DnaJ-related protein spj1 (spj1) in Schizosaccharomyces pombe [O94625]

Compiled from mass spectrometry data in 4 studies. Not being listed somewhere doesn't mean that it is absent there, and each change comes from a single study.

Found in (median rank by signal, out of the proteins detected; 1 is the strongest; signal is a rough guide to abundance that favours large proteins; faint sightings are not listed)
- cultured cells  no. 1200 of 2400 (3 studies, 640 to 1300)

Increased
- thiamine (5 h, slp1 repression) vs 0 h — fission yeast p41-nmt1:slp1 cells grown in EMM — 1.6-fold (n=4)
- thiamine (6 h, slp1 repression) vs 0 h — fission yeast p41-nmt1:slp1 cells grown in EMM — 1.7-fold (n=4)
- phosphate-free medium for 24 h vs before starvation — Schizosaccharomyces pombe whole-cell lysates — 1.3-fold